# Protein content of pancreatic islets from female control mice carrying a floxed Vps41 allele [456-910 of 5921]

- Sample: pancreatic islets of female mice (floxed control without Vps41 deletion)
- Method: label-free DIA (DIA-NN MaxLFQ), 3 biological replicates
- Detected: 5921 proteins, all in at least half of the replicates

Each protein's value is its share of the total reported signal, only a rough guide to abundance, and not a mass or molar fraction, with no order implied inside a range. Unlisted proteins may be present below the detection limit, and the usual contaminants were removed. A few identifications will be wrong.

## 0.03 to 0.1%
gene_name	protein_id	protein_name
Abat	P61922	4-aminobutyrate aminotransferase, mitochondrial
Acaa2	Q8BWT1	3-ketoacyl-CoA thiolase, mitochondrial
Acadl	P51174	Long-chain specific acyl-CoA dehydrogenase, mitochondrial
Actr1b	Q8R5C5	Beta-centractin
Actr2	P61161	Actin-related protein 2
Actr3	Q99JY9	Actin-related protein 3
Adk	P55264	Adenosine kinase
Arfgap3	Q9D8S3	ADP-ribosylation factor GTPase-activating protein 3
Arpc3	Q9JM76	Actin-related protein 2/3 complex subunit 3
Arpc4	P59999	Actin-related protein 2/3 complex subunit 4
Atic	Q9CWJ9	Bifunctional purine biosynthesis protein ATIC
Atp6v1e1	P50518	V-type proton ATPase subunit E 1
Btf3l4	Q9CQH7	Transcription factor BTF3 homolog 4
C1qbp	O35658	Complement component 1 Q subcomponent-binding protein, mitochondrial
Cct2	P80314	T-complex protein 1 subunit beta
Cct4	P80315	T-complex protein 1 subunit delta
Cct5	P80316	T-complex protein 1 subunit epsilon
Cct6a	P80317	T-complex protein 1 subunit zeta
Cda	P56389	Cytidine deaminase
Cenpv	Q9CXS4	Centromere protein V
Cisd1	Q91WS0	CDGSH iron-sulfur domain-containing protein 1
Ckm/Ckb	P07310	Creatine kinase M-type
Clta	O08585	Clathrin light chain A
Cltb	Q6IRU5	Clathrin light chain B
Clu	Q06890	Clusterin
Cmpk1	Q9DBP5	UMP-CMP kinase
Cope	O89079	Coatomer subunit epsilon
Cpa1	Q7TPZ8	Carboxypeptidase A1
Cpt2	P52825	Carnitine O-palmitoyltransferase 2, mitochondrial
Cryl1	Q99KP3	Lambda-crystallin homolog
Cstb	Q62426	Cystatin-B
Ctrl	Q9ER05	Chymopasin
Dars1	Q922B2	Aspartate--tRNA ligase, cytoplasmic
Ddx3x	Q62167	ATP-dependent RNA helicase DDX3X
Ddx5	Q61656	Probable ATP-dependent RNA helicase DDX5
Dync1h1	Q9JHU4	Cytoplasmic dynein 1 heavy chain 1
Eif1/Eif1b	P48024	Eukaryotic translation initiation factor 1
Elavl1	P70372	ELAV-like protein 1
Esyt1	Q3U7R1	Extended synaptotagmin-1
Fam151a	Q8QZW3	Protein FAM151A
Fkbp11	Q9D1M7	Peptidyl-prolyl cis-trans isomerase FKBP11
Fkbp4	P30416	Peptidyl-prolyl cis-trans isomerase FKBP4
Flnb	Q80X90	Filamin-B
Frzb	P97401	Secreted frizzled-related protein 3
Fubp1	Q91WJ8	Far upstream element-binding protein 1
Get3	O54984	ATPase GET3
Ggt1	Q60928	Glutathione hydrolase 1 proenzyme
Glul	P15105	Glutamine synthetase
Gm5478	A0A2R8VHP3	Predicted pseudogene 5478
Got1	P05201	Aspartate aminotransferase, cytoplasmic
Gpi	P06745	Glucose-6-phosphate isomerase
Gpx3	P46412	Glutathione peroxidase 3
Gsn	P13020	Gelsolin
Hdgf	P51859	Hepatoma-derived growth factor
Hdgfl3	Q9JMG7	Hepatoma-derived growth factor-related protein 3
Hnrnpdl	Q9Z130	Heterogeneous nuclear ribonucleoprotein D-like
Hnrnpl	Q8R081	Heterogeneous nuclear ribonucleoprotein L
Hnrnpm	Q9D0E1	Heterogeneous nuclear ribonucleoprotein M
Hp1bp3	Q3TEA8	Heterochromatin protein 1-binding protein 3
Hprt1	P00493	Hypoxanthine-guanine phosphoribosyltransferase
Hspa4l	P48722	Heat shock 70 kDa protein 4L
Igfbp7	Q61581	Insulin-like growth factor-binding protein 7
Iqgap1	Q9JKF1	Ras GTPase-activating-like protein IQGAP1
Lmnb2	P21619	Lamin-B2
Macroh2a2	Q8CCK0	Core histone macro-H2A.2
Mia3	Q8BI84	Transport and Golgi organization protein 1 homolog
Nav1	Q8CH77	Neuron navigator 1
Ndufa10	Q99LC3	NADH dehydrogenase [ubiquinone] 1 alpha subcomplex subunit 10, mitochondrial
Ndufc2	Q9CQ54	NADH dehydrogenase [ubiquinone] 1 subunit C2
Ndufs4	Q9CXZ1	NADH dehydrogenase [ubiquinone] iron-sulfur protein 4, mitochondrial
Ndufs8	Q8K3J1	NADH dehydrogenase [ubiquinone] iron-sulfur protein 8, mitochondrial
Ndufv2	Q9D6J6	NADH dehydrogenase [ubiquinone] flavoprotein 2, mitochondrial
Nipsnap1	O55125	Protein NipSnap homolog 1
Npc2	Q9Z0J0	NPC intracellular cholesterol transporter 2
Nptn	P97300	Neuroplastin
Nucb1	Q02819	Nucleobindin-1
Nup85	Q8R480	Nuclear pore complex protein Nup85
Ogdhl	B2RXT3	Ogdhl protein
Ostc	Q78XF5	Oligosaccharyltransferase complex subunit OSTC
Otub1	Q7TQI3	Ubiquitin thioesterase OTUB1
Papss2	O88428	Bifunctional 3'-phosphoadenosine 5'-phosphosulfate synthase 2
Pcca	Q91ZA3	Propionyl-CoA carboxylase alpha chain, mitochondrial
Pccb	Q99MN9	Propionyl-CoA carboxylase beta chain, mitochondrial
Phb2	O35129	Prohibitin-2
Plpbp	Q9Z2Y8	Pyridoxal phosphate homeostasis protein
Pnlip	Q6P8U6	Pancreatic triacylglycerol lipase
Por	P37040	NADPH--cytochrome P450 reductase
Ppa1	Q9D819	Inorganic pyrophosphatase
Ppp1ca/Ppp1cb/Ppp1cc	P62137	Serine/threonine-protein phosphatase PP1-alpha catalytic subunit
Ppp1r1a	Q9ERT9	Protein phosphatase 1 regulatory subunit 1A
Psma4	Q9R1P0	Proteasome subunit alpha type-4
Psma5	Q9Z2U1	Proteasome subunit alpha type-5
Psmb6	Q60692	Proteasome subunit beta type-6
Psmc2	P46471	26S proteasome regulatory subunit 7
Ptprn2	P80560	Receptor-type tyrosine-protein phosphatase N2
Rab18	P35293	Ras-related protein Rab-18
Rab5a	Q9CQD1	Ras-related protein Rab-5A
Rap1b	Q99JI6	Ras-related protein Rap-1b
Rbmx	Q9WV02	RNA-binding motif protein, X chromosome
Rbp4	Q00724	Retinol-binding protein 4
Reep5	G3X8R0	Receptor expression-enhancing protein 5
Rpl18a	P62717	Large ribosomal subunit protein eL20
Rpl23a	P62751	Large ribosomal subunit protein uL23
Rpl28	P41105	Large ribosomal subunit protein eL28
Rpl30	P62889	Large ribosomal subunit protein eL30
Rpl32	P62911	Large ribosomal subunit protein eL32
Rps17	P63276	Small ribosomal subunit protein eS17
Rps23	P62267	Small ribosomal subunit protein uS12
Sec11a	Q9R0P6	Signal peptidase complex catalytic subunit SEC11A
Sec22b	O08547	Vesicle-trafficking protein SEC22b
Sfpq	Q8VIJ6	Splicing factor, proline- and glutamine-rich
Sfxn1	Q99JR1	Sideroflexin-1
Slc25a11	Q9CR62	Mitochondrial 2-oxoglutarate/malate carrier protein
Slc25a12	Q8BH59	Electrogenic aspartate/glutamate antiporter SLC25A12, mitochondrial
Snrpd3	P62320	Small nuclear ribonucleoprotein Sm D3
Snrpe	P62305	Small nuclear ribonucleoprotein E
Spcs2	Q9CYN2	Signal peptidase complex subunit 2
Srp68	Q8BMA6	Signal recognition particle subunit SRP68
Stxbp1	O08599	Syntaxin-binding protein 1
Suclg2	Q9Z2I8	Succinate--CoA ligase [GDP-forming] subunit beta, mitochondrial
Syncrip	Q7TMK9	Heterogeneous nuclear ribonucleoprotein Q
Sytl4	Q9R0Q1	Synaptotagmin-like protein 4
Tardbp	Q921F2	TAR DNA-binding protein 43
Tm9sf2	P58021	Transmembrane 9 superfamily member 2
Tm9sf3	Q9ET30	Transmembrane 9 superfamily member 3
Tmed5	Q9CXE7	Transmembrane emp24 domain-containing protein 5
Tmem163	Q8C996	Transmembrane protein 163
Tmem65	Q4VAE3	Transmembrane protein 65
Tollip	Q9QZ06	Toll-interacting protein
Tra2b	P62996	Transformer-2 protein homolog beta
Txndc17	Q9CQM5	Thioredoxin domain-containing protein 17
Txnl1	Q8CDN6	Thioredoxin-like protein 1
Txnrd1	Q9JMH6	Thioredoxin reductase 1, cytoplasmic
Ube2l3	P68037	Ubiquitin-conjugating enzyme E2 L3
Ufc1	Q9CR09	Ubiquitin-fold modifier-conjugating enzyme 1
Uqcrc2	Q9DB77	Cytochrome b-c1 complex subunit 2, mitochondrial
Vat1l	Q80TB8	Synaptic vesicle membrane protein VAT-1 homolog-like
Wars1	P32921	Tryptophan--tRNA ligase, cytoplasmic

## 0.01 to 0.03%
gene	accession	protein_name
2210010C04Rik	Q9CPN9	RIKEN cDNA 2210010C04 gene
Aars1	Q8BGQ7	Alanine--tRNA ligase, cytoplasmic
Abcc8	B2RUS7	ATP-binding cassette, sub-family C (CFTR/MRP), member 8
Acadsb	Q9DBL1	Short/branched chain specific acyl-CoA dehydrogenase, mitochondrial
Acadvl	P50544	Very long-chain specific acyl-CoA dehydrogenase, mitochondrial
Actn1	Q7TPR4	Alpha-actinin-1
Actr1a/Actr1b	P61164	Alpha-centractin
Adh5	P28474	Alcohol dehydrogenase class-3
Aga	Q64191	N(4)-(beta-N-acetylglucosaminyl)-L-asparaginase
Ahcyl2/Ahcyl1	Q68FL4	Putative adenosylhomocysteinase 3
Ak2	Q9WTP6	Adenylate kinase 2, mitochondrial
Akr1a1	Q9JII6	Aldo-keto reductase family 1 member A1
Aldh18a1	Q9Z110	Delta-1-pyrroline-5-carboxylate synthase
Aldh1l2	Q8K009	Mitochondrial 10-formyltetrahydrofolate dehydrogenase
Aldh3a2	P47740	Aldehyde dehydrogenase family 3 member A2
Aldh4a1	Q8CHT0	Delta-1-pyrroline-5-carboxylate dehydrogenase, mitochondrial
Aldh6a1	Q9EQ20	Methylmalonate-semialdehyde/malonate-semialdehyde dehydrogenase [acylating], mitochondrial
Ampd2	Q9DBT5	AMP deaminase 2
Ap1b1	O35643	AP-1 complex subunit beta-1
Ap2b1	Q9DBG3	AP-2 complex subunit beta
Apmap	Q9D7N9	Adipocyte plasma membrane-associated protein
Apoo	Q9DCZ4	MICOS complex subunit Mic26
Arg1	Q61176	Arginase-1
Arl6ip5	Q8R5J9	PRA1 family protein 3
Armc10	Q9D0L7	Armadillo repeat-containing protein 10
Arpc1a	Q9R0Q6	Actin-related protein 2/3 complex subunit 1A
Arpc2	Q9CVB6	Actin-related protein 2/3 complex subunit 2
Arpc5l	Q9D898	Actin-related protein 2/3 complex subunit 5-like protein
As3mt	Q91WU5	Arsenite methyltransferase
Atox1	O08997	Copper transport protein ATOX1
Atp1a3/Atp1a2/Atp1a1	Q6PIC6	Sodium/potassium-transporting ATPase subunit alpha-3
Atp4a/Atp1a3/Atp1a2/…	Q64436	Potassium-transporting ATPase alpha chain 1
Atp6ap1	Q9R1Q9	V-type proton ATPase subunit S1
Atp6v1c1	Q9Z1G3	V-type proton ATPase subunit C 1
Atp6v1f	Q9D1K2	V-type proton ATPase subunit F
Bace2	Q9JL18	Beta-secretase 2
Blmh	Q8R016	Bleomycin hydrolase
Cacybp	Q9CXW3	Calcyclin-binding protein
Cadps	Q80TJ1	Calcium-dependent secretion activator 1
Capza2	P47754	F-actin-capping protein subunit alpha-2
Capzb	P47757	F-actin-capping protein subunit beta
Cct7	P80313	T-complex protein 1 subunit eta
Cdh1	P09803	Cadherin-1
Cdipt	Q8VDP6	CDP-diacylglycerol--inositol 3-phosphatidyltransferase
Cela3b	Q9CQ52	Chymotrypsin-like elastase family member 3B
Chchd2	Q9D1L0	Coiled-coil-helix-coiled-coil-helix domain-containing protein 2
Chchd3	Q9CRB9	MICOS complex subunit Mic19
Chmp4b	Q9D8B3	Charged multivesicular body protein 4b
Clint1	Q99KN9	Clathrin interactor 1
Clip1	Q922J3	CAP-Gly domain-containing linker protein 1
Clps	Q9CQC2	Colipase
Cndp2	Q9D1A2	Cytosolic non-specific dipeptidase
Comt	O88587	Catechol O-methyltransferase
Cops4	O88544	COP9 signalosome complex subunit 4
Copz1	P61924	Coatomer subunit zeta-1
Cpb1	B2RS76	carboxypeptidase B1 (Tissue)
Creld2	Q9CYA0	Protein disulfide isomerase Creld2
Cse1l	Q9ERK4	Exportin-2
Csnk2b	P67871	Casein kinase II subunit beta
Ctsa	P16675	Lysosomal protective protein
Ctsz	Q9WUU7	Cathepsin Z
Cuta	Q9CQ89	Protein CutA
Cyb5a	P56395	Cytochrome b5
Dazap1	Q9JII5	DAZ-associated protein 1
Dctn2	Q99KJ8	Dynactin subunit 2
Ddx1	Q91VR5	ATP-dependent RNA helicase DDX1
Ddx3y/Ddx3x	Q62095	ATP-dependent RNA helicase DDX3Y
Decr1	Q9CQ62	2,4-dienoyl-CoA reductase [(3E)-enoyl-CoA-producing], mitochondrial
Dhx9	O70133	ATP-dependent RNA helicase A
Dnaja2	Q9QYJ0	DnaJ homolog subfamily A member 2
Dnajb11	Q99KV1	DnaJ homolog subfamily B member 11
Dnajb9	Q9QYI6	DnaJ homolog subfamily B member 9
Dnpep	Q9Z2W0	Aspartyl aminopeptidase
Dpy30	Q99LT0	Protein dpy-30 homolog
Dynll1/Dynll2	P63168	Dynein light chain 1, cytoplasmic
Dynll2	Q9D0M5	Dynein light chain 2, cytoplasmic
Dynlrb1	P62627	Dynein light chain roadblock-type 1
Echs1	Q8BH95	Enoyl-CoA hydratase, mitochondrial
Ehd4	Q9EQP2	EH domain-containing protein 4
Eif2s1	Q6ZWX6	Eukaryotic translation initiation factor 2 subunit 1
Eif3a	P23116	Eukaryotic translation initiation factor 3 subunit A
Eif3b	Q8JZQ9	Eukaryotic translation initiation factor 3 subunit B
Eif3c	Q8R1B4	Eukaryotic translation initiation factor 3 subunit C
Eif3d	O70194	Eukaryotic translation initiation factor 3 subunit D
Eif3f	Q9DCH4	Eukaryotic translation initiation factor 3 subunit F
Eif3j1/Eif3j2	Q3UGC7	Eukaryotic translation initiation factor 3 subunit J-A
Eif3l	Q8QZY1	Eukaryotic translation initiation factor 3 subunit L
Eif4a1	P60843	Eukaryotic initiation factor 4A-I
Eif4a3	Q91VC3	Eukaryotic initiation factor 4A-III
Eif4b	Q8BGD9	Eukaryotic translation initiation factor 4B
Eif4e	P63073	Eukaryotic translation initiation factor 4E
Enpp2	Q9R1E6	Autotaxin
Entpd3	Q8BFW6	Ectonucleoside triphosphate diphosphohydrolase 3
Eprs1	Q8CGC7	Bifunctional glutamate/proline--tRNA ligase
Erlin2	Q8BFZ9	Erlin-2
Erp29	P57759	Endoplasmic reticulum resident protein 29
Etfdh	Q921G7	Electron transfer flavoprotein-ubiquinone oxidoreductase, mitochondrial
Ewsr1	Q61545	RNA-binding protein EWS
Fabp4	P04117	Fatty acid-binding protein, adipocyte
Faf2	Q3TDN2	FAS-associated factor 2
Fbl	P35550	rRNA 2'-O-methyltransferase fibrillarin
Fkbp3	Q62446	Peptidyl-prolyl cis-trans isomerase FKBP3
Folr1	P35846	Folate receptor alpha
Fth1	P09528	Ferritin heavy chain
Fxyd6	Q9D164	FXYD domain-containing ion transport regulator 6
Gaa	P70699	Lysosomal alpha-glucosidase
Galk2	Q68FH4	N-acetylgalactosamine kinase
Gatd3	Q9D172	Glutamine amidotransferase-like class 1 domain-containing protein 3, mitochondrial
Gfpt1	P47856	Glutamine--fructose-6-phosphate aminotransferase [isomerizing] 1
Glg1	Q61543	Golgi apparatus protein 1
Glod4	Q9CPV4	Glyoxalase domain-containing protein 4
Glrx5	Q80Y14	Glutaredoxin-related protein 5, mitochondrial
Gmppa	Q922H4	Mannose-1-phosphate guanylyltransferase regulatory subunit alpha
Gnas	Q6R0H7	Guanine nucleotide-binding protein G(s) subunit alpha isoforms XLas
Gng4	P50153	Guanine nucleotide-binding protein G(I)/G(S)/G(O) subunit gamma-4
Gns	Q8BFR4	N-acetylglucosamine-6-sulfatase
Gorasp2	Q99JX3	Golgi reassembly-stacking protein 2
Gpd1	P13707	Glycerol-3-phosphate dehydrogenase [NAD(+)], cytoplasmic
Gpx1	P11352	Glutathione peroxidase 1
Grhpr	Q91Z53	Glyoxylate reductase/hydroxypyruvate reductase
Grn	P28798	Progranulin
Gstm5	P48774	Glutathione S-transferase Mu 5
Gstt1	Q64471	Glutathione S-transferase theta-1
Gstz1	Q9WVL0	Maleylacetoacetate isomerase
H1-1	P43275	Histone H1.1
H2bc26/H2bu2	Q8CGP0	Histone H2B type 3-B
Hagh	Q99KB8	Hydroxyacylglutathione hydrolase, mitochondrial
Hba-a1	Q91VB8	Alpha globin 1
Hdlbp	Q8VDJ3	Vigilin
Hint2	Q9D0S9	Adenosine 5'-monophosphoramidase HINT2
Hnrnpa0	Q9CX86	Heterogeneous nuclear ribonucleoprotein A0
Hnrnpf	Q9Z2X1	Heterogeneous nuclear ribonucleoprotein F
Hnrnpr	Q8VHM5	Heterogeneous nuclear ribonucleoprotein R
Hnrnpul2	Q00PI9	Heterogeneous nuclear ribonucleoprotein U-like protein 2
Hsd17b10	O08756	3-hydroxyacyl-CoA dehydrogenase type-2
Hsd17b8	P50171	(3R)-3-hydroxyacyl-CoA dehydrogenase
Hspa4	Q61316	Heat shock 70 kDa protein 4
Iars2	Q8BIJ6	Isoleucine--tRNA ligase, mitochondrial
Idh1	O88844	Isocitrate dehydrogenase [NADP] cytoplasmic
Idh3b	Q91VA7	Isocitrate dehydrogenase
Idh3g	P70404	Isocitrate dehydrogenase [NAD] subunit gamma 1, mitochondrial
Ilf2	Q9CXY6	Interleukin enhancer-binding factor 2
Impdh1	P50096	Inosine-5'-monophosphate dehydrogenase 1
Ipo9	Q91YE6	Importin-9
Isoc1	Q91V64	Isochorismatase domain-containing protein 1
Itih2	Q61703	Inter-alpha-trypsin inhibitor heavy chain H2
Itpa	Q9D892	Inosine triphosphate pyrophosphatase
Jpt2	Q6PGH2	Jupiter microtubule associated homolog 2
Khsrp	Q3U0V1	Far upstream element-binding protein 2
Kpnb1	P70168	Importin subunit beta-1
Lap3	Q9CPY7	Cytosol aminopeptidase
Lta4h	P24527	Leukotriene A-4 hydrolase
M6pr	P24668	Cation-dependent mannose-6-phosphate receptor
Maoa	Q64133	Amine oxidase [flavin-containing] A
Map1b	P14873	Microtubule-associated protein 1B
Map2	P20357	Microtubule-associated protein 2
Mapk1	P63085	Mitogen-activated protein kinase 1
Mapk3	Q63844	Mitogen-activated protein kinase 3
Mapre3	Q6PER3	Microtubule-associated protein RP/EB family member 3
Mbnl2	Q8C181	Muscleblind-like protein 2
Mettl26	Q9DCS2	Methyltransferase-like 26
Mlec	Q6ZQI3	Malectin
Mogs	Q80UM7	Mannosyl-oligosaccharide glucosidase
Mtap	Q9CQ65	S-methyl-5'-thioadenosine phosphorylase
Mtch2	Q791V5	Mitochondrial carrier homolog 2
Mtrex	Q9CZU3	Exosome RNA helicase MTR4
Mvp	Q9EQK5	Major vault protein
Mydgf	Q9CPT4	Myeloid-derived growth factor
Myh9	Q8VDD5	Myosin-9
Myl12b/Myl9	Q3THE2	Myosin regulatory light chain 12B
Nans	Q99J77	N-acetylneuraminate-9-phosphate synthase
Nap1l1	P28656	Nucleosome assembly protein 1-like 1
Naxe	Q8K4Z3	NAD(P)H-hydrate epimerase
Ndufa12	Q7TMF3	NADH dehydrogenase [ubiquinone] 1 alpha subcomplex subunit 12
Ndufa5	Q9CPP6	NADH dehydrogenase [ubiquinone] 1 alpha subcomplex subunit 5
Ndufa8	Q9DCJ5	NADH dehydrogenase [ubiquinone] 1 alpha subcomplex subunit 8
Ndufab1	Q9CR21	Acyl carrier protein, mitochondrial
Ndufb11	O09111	NADH dehydrogenase [ubiquinone] 1 beta subcomplex subunit 11, mitochondrial
Ndufb5	Q9CQH3	NADH dehydrogenase [ubiquinone] 1 beta subcomplex subunit 5, mitochondrial
Ndufb7	Q9CR61	NADH dehydrogenase [ubiquinone] 1 beta subcomplex subunit 7
Ndufb8	Q9D6J5	NADH dehydrogenase [ubiquinone] 1 beta subcomplex subunit 8, mitochondrial
Ndufs2	Q91WD5	NADH dehydrogenase [ubiquinone] iron-sulfur protein 2, mitochondrial
Ndufs5	Q99LY9	NADH dehydrogenase [ubiquinone] iron-sulfur protein 5
Ndufs6	P52503	NADH dehydrogenase [ubiquinone] iron-sulfur protein 6, mitochondrial
Ndufs7	Q9DC70	NADH dehydrogenase [ubiquinone] iron-sulfur protein 7, mitochondrial
Nedd8	P29595	Ubiquitin-like protein NEDD8
Nomo1	Q6GQT9	BOS complex subunit NOMO1
Nono	Q99K48	Non-POU domain-containing octamer-binding protein
Npepps	Q11011	Puromycin-sensitive aminopeptidase
Npm1	Q61937	Nucleophosmin
Nsfl1c	Q9CZ44	NSFL1 cofactor p47
Nt5c3a	Q9D020	Cytosolic 5'-nucleotidase 3A
Nutf2	P61971	Nuclear transport factor 2
Ociad2	Q9D8W7	OCIA domain-containing protein 2
Pa2g4	P50580	Proliferation-associated protein 2G4
Pabpc4	A3KFU5	Polyadenylate-binding protein
Pcyox1	Q9CQF9	Prenylcysteine oxidase 1
Pdcd6ip	Q9WU78	Programmed cell death 6-interacting protein
Pdxdc1	Q99K01	Pyridoxal-dependent decarboxylase domain-containing protein 1
Pdxk	Q8K183	Pyridoxal kinase
Pfdn1	Q9CWM4	Prefoldin subunit 1
Pgm1	Q9D0F9	Phosphoglucomutase-1
Pgm2	Q7TSV4	Phosphopentomutase
Pgm3	Q9CYR6	Phosphoacetylglucosamine mutase
Pgp	Q8CHP8	Glycerol-3-phosphate phosphatase
Pgrmc2	Q80UU9	Membrane-associated progesterone receptor component 2
Pin1	Q9QUR7	Peptidyl-prolyl cis-trans isomerase NIMA-interacting 1
Pitpna	P53810	Phosphatidylinositol transfer protein alpha isoform
Pmm2	Q9Z2M7	Phosphomannomutase 2
Ppid	Q9CR16	Peptidyl-prolyl cis-trans isomerase D
Ppp1cb	P62141	Serine/threonine-protein phosphatase PP1-beta catalytic subunit
Ppp2r1a	Q76MZ3	Serine/threonine-protein phosphatase 2A 65 kDa regulatory subunit A alpha isoform
Prkacb	P68181	cAMP-dependent protein kinase catalytic subunit beta
Prps1	Q9D7G0	Ribose-phosphate pyrophosphokinase 1
Prps1l1	Q8C5R8	Phosphoribosyl pyrophosphate synthetase 1-like 1
Prrc1	Q3UPH1	Protein PRRC1
Psma1	Q9R1P4	Proteasome subunit alpha type-1
Psma2	P49722	Proteasome subunit alpha type-2
Psmb2	Q9R1P3	Proteasome subunit beta type-2
Psmb4	P99026	Proteasome subunit beta type-4
Psmb5	O55234	Proteasome subunit beta type-5
Psmb7	P70195	Proteasome subunit beta type-7
Psmc1	P62192	26S proteasome regulatory subunit 4
Psmc3	O88685	26S proteasome regulatory subunit 6A
Psmc4	P54775	26S proteasome regulatory subunit 6B
Psmc5	P62196	26S proteasome regulatory subunit 8
Psmc6	P62334	26S proteasome regulatory subunit 10B
Psmd11	Q8BG32	26S proteasome non-ATPase regulatory subunit 11
Psmd7	P26516	26S proteasome non-ATPase regulatory subunit 7
Ptbp1	P17225	Polypyrimidine tract-binding protein 1
Ptpa	P58389	Serine/threonine-protein phosphatase 2A activator
Ptprn	Q60673	Receptor-type tyrosine-protein phosphatase-like N
Pts	Q9R1Z7	6-pyruvoyl tetrahydrobiopterin synthase
Pycr2	Q922Q4	Pyrroline-5-carboxylate reductase 2
Rab14	Q91V41	Ras-related protein Rab-14
Rab2b	P59279	Ras-related protein Rab-2B
Rab37	Q9JKM7	Ras-related protein Rab-37
Rab3b	Q9CZT8	Ras-related protein Rab-3B
Rab5c	P35278	Ras-related protein Rab-5C
Rad23b	P54728	UV excision repair protein RAD23 homolog B
Ranbp1	P34022	Ran-specific GTPase-activating protein
Rars1	Q9D0I9	Arginine--tRNA ligase, cytoplasmic
Rcn2	Q8BP92	Reticulocalbin-2
Reep6	Q9JM62	Receptor expression-enhancing protein 6
Rhoa	Q9QUI0	Transforming protein RhoA
Rnase4	Q9JJH1	Ribonuclease 4
Rpl29	P47915	Large ribosomal subunit protein eL29
Rpl35	Q6ZWV7	Large ribosomal subunit protein uL29
Rpl35a	O55142	Large ribosomal subunit protein eL33
Rpl5	P47962	Large ribosomal subunit protein uL18
Rps10	P63325	Small ribosomal subunit protein eS10
Rps15	P62843	Small ribosomal subunit protein uS19
Rrbp1	Q99PL5	Ribosome-binding protein 1
Sacm1l	Q9EP69	Phosphatidylinositol-3-phosphatase SAC1
Sarnp	Q9D1J3	SAP domain-containing ribonucleoprotein
Scly	Q9JLI6	Selenocysteine lyase
Scrn1	Q9CZC8	Secernin-1
Sdf2l1	Q9ESP1	Stromal cell-derived factor 2-like protein 1
Sdhc	Q9CZB0	Succinate dehydrogenase cytochrome b560 subunit, mitochondrial
Sec13	Q9D1M0	Protein SEC13 homolog
Sec24d	Q6NXL1	Sec24-related gene family, member D (S. cerevisiae)
Sec61a1	P61620	Protein transport protein Sec61 subunit alpha isoform 1
Serpinb6	Q60854	Serpin B6
Sf3b2	Q3UJB0	Splicing factor 3B subunit 2
Sh3bgrl	Q9JJU8	Adapter Sh3bgrl
Slc3a2	P10852	Amino acid transporter heavy chain SLC3A2
Snrpg	P62309	Small nuclear ribonucleoprotein G
Snu13	Q9D0T1	NHP2-like protein 1
Snx2	Q9CWK8	Sorting nexin-2
Spcs1	Q9D958	Signal peptidase complex subunit 1
Sphkap	Q6NSW3	A-kinase anchor protein SPHKAP
Spr	Q64105	Sepiapterin reductase
Sptan1	P16546	Spectrin alpha chain, non-erythrocytic 1
Sri	Q6P069	Sorcin
Srp54	P14576	Signal recognition particle subunit SRP54
Srp72	F8VQC1	Signal recognition particle subunit SRP72
Srp9	P49962	Signal recognition particle 9 kDa protein
St13	Q99L47	Hsc70-interacting protein
Stard10	Q9JMD3	START domain-containing protein 10
Stx7	O70439	Syntaxin-7
Syt13	Q9EQT6	Synaptotagmin-13
Tars1	Q9D0R2	Threonine--tRNA ligase 1, cytoplasmic
Tcp1	P11983	T-complex protein 1 subunit alpha
Tecr	Q9CY27	Very-long-chain enoyl-CoA reductase
Thrap3	Q569Z6	Thyroid hormone receptor-associated protein 3
Tmed7	D3YZZ5	Transmembrane p24-trafficking protein 7
Tmem109	Q3UBX0	Voltage-gated monoatomic cation channel TMEM109
Tmem260	Q8BMD6	Protein O-mannosyl-transferase TMEM260
Tmx1	Q8VBT0	Thioredoxin-related transmembrane protein 1
Tomm20	Q9DCC8	Mitochondrial import receptor subunit TOM20 homolog
Tpm1	P58771	Tropomyosin alpha-1 chain
Tpm3	P21107	Tropomyosin alpha-3 chain
Tpt1	P63028	Translationally-controlled tumor protein
Tram1	Q91V04	Translocating chain-associated membrane protein 1
Try5/Try4	Q9QUK9	Trypsin-5
Tspan7	Q62283	Tetraspanin-7
Tspan8	Q8R3G9	Tetraspanin-8
Txndc12	Q9CQU0	Thioredoxin domain-containing protein 12
Txndc5	Q91W90	Thioredoxin domain-containing protein 5
U2af1	Q9D883	Splicing factor U2AF 35 kDa subunit
U2af2	P26369	Splicing factor U2AF 65 kDa subunit
Ube2d2b	Q6ZWY6	Ubiquitin-conjugating enzyme E2 D2B
Uchl1	Q9R0P9	Ubiquitin carboxyl-terminal hydrolase isozyme L1
Ufl1	Q8CCJ3	E3 UFM1-protein ligase 1
Ufm1	P61961	Ubiquitin-fold modifier 1
Ugt2b34	Q8K154	UDP-glucuronosyltransferase
Upp1	P52624	Uridine phosphorylase 1
Uqcr10	Q8R1I1	Cytochrome b-c1 complex subunit 9
Uqcrq	Q9CQ69	Cytochrome b-c1 complex subunit 8
Usp14	Q9JMA1	Ubiquitin carboxyl-terminal hydrolase 14
Uvrag	Q8K245	UV radiation resistance-associated protein
Vamp3/Vamp2	P63024	Vesicle-associated membrane protein 3
Vamp8	O70404	Vesicle-associated membrane protein 8
Vars1	Q9Z1Q9	Valine--tRNA ligase
Vma21	Q78T54	Vacuolar ATPase assembly integral membrane protein Vma21
Wfs1	P56695	Wolframin
Zg16	Q8K0C5	Zymogen granule membrane protein 16